# Trypanosoma cruzi TCDM_04067 – phosphopyruvate hydratase

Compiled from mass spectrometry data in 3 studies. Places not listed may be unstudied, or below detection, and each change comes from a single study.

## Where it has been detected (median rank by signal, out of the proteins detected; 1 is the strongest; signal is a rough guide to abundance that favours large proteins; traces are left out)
- cultured cells: #10 of 3200 (3 studies, 7 to 15)
- cultured cells (Trypanosoma cruzi with Rattus norvegicus): #22 of 3100 (1 study)
- cultured cells: #86 of 1900 (1 study)

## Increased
- Trypanosoma cruzi Sylvio X10 cell culture-derived trypomastigotes from infected H9-C2 cardiomyocyte cultures vs Trypanosoma cruzi Sylvio X10 epimastigotes from axenic culture | cell-derived trypomastigotes vs epimastigotes | 2× (n=4)